Oryza sativa Cytochrome c oxidase subunit Vb (coxVb)

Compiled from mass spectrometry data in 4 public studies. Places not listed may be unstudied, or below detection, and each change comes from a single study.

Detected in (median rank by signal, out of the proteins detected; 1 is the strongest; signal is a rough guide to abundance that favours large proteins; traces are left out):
shoot (Oryza sativa with Rhizoctonia solani)  #880 of 4300 (1 study)
shoot  #1000 of 4300 (1 study)
seedling  #1300 of 4200 (1 study)
leaf  #2700 of 8200 (2 studies, 2600 to 2700)

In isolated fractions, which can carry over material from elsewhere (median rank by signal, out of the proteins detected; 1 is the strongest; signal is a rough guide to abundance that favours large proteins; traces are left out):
shoot, extracellular vesicles (Oryza sativa with Rhizoctonia solani)  #190 of 3300 (1 study)
shoot, extracellular vesicles  #340 of 3900 (1 study)